**CHLRE_08g359750v5 (Uncharacterized protein), Chlamydomonas reinhardtii**

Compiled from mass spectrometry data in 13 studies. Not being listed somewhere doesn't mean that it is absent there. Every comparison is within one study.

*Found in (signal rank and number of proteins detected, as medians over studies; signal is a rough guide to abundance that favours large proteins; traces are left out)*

- cultured cells	no. 120 of 2600 (11 studies, middle half 100 to 170)

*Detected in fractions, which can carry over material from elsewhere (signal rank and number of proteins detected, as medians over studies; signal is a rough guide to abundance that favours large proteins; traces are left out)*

- cultured cells, thylakoids	no. 150 of 2200 (1 study)
- cultured cells, membranes	no. 390 of 1800 (1 study)

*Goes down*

- Chlamydomonas reinhardtii CC-4349 cells grown photoautotrophically | very low CO2 (24 h) vs high CO2, in wild type | 1.6× (n=6)